== Mus musculus Marco, Macrophage receptor MARCO ==

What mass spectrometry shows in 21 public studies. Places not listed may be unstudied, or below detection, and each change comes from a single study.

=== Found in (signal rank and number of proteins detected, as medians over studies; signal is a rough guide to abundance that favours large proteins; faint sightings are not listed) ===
• bronchoalveolar lavage fluid; rank 600 of 1100 (1 study)
• liver-recruited macrophages; rank 1600 of 4600 (1 study)
• peritoneal macrophages; rank 2000 of 6800 (1 study)
• peritoneal exudate cells; rank 1900 of 4700 (1 study)
• spleen; rank 3500 of 7800 (6 studies, 2700 to 4800)
• liver; rank 3200 of 6200 (5 studies, 3000 to 5500)
• BV-2 cells; rank 4600 of 8100 (1 study)

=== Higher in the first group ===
• immortalized adult-derived mouse microglial (IMG) cells; LPS (24 h) vs untreated, in wild type cells: quantified only in WT LPS (n=3)
• immortalized mouse macrophages (wild type); LPS (24 h) vs untreated: quantified only in WT LPS 24 h (n=3)
• immortalized mouse macrophages with CRISPR MARCKS knockout; LPS (24 h) vs untreated, in MARCKS knockout cells: quantified only in KO LPS 24 h (n=3)
• liver of mice; CDAHFD vs regular chow: 6.2x (n=6)
• liver of mice; partial hepatectomy vs control: quantified only in partial hepatectomy (n=7)
• extracellular vesicles from mouse macrophage cultures; Ba-EVs (periodontitis model) vs control EVs: 4x (n=3)
• pancreas of mice; cerulein-induced acute pancreatitis vs sham: 2.4x (n=6)
• spleen of C57BL/6J mice; 4 weeks vs 1 week of age: 1.8x (n=10)

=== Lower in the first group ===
• immortalized adult-derived mouse microglial (IMG) cells; Kdm5b knockout pool vs wild type, both with LPS for 24 h: 5.6x (n=3)
• liver of male C57BL/6 mice; NPLC0393 vs no NPLC0393, both with CCl4: 1.5x (n=3)
• liver of C57BL/6J mice; 4 weeks vs 1 week of age: 3.2x (n=10)

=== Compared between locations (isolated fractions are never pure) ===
• Mus musculus; sorted mast cells vs total peritoneal exudate cells: 3.4x lower (n=6)